BEM2 (Bem2p), Candida albicans

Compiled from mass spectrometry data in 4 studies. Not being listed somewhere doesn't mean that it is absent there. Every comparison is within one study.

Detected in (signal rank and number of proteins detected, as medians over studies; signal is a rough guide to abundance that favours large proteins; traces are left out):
cultured cells; no. 2000 of 3600 (3 studies, 1700 to 2000)
bone marrow-derived macrophages (Mus musculus with Candida albicans); no. 4000 of 9300 (1 study)

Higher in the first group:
Lee medium vs YNB minimal medium, in Candida albicans SC5314 cells: 3.7× (n=4)
Spider medium vs YNB minimal medium, in Candida albicans SC5314 cells: 2.3× (n=4)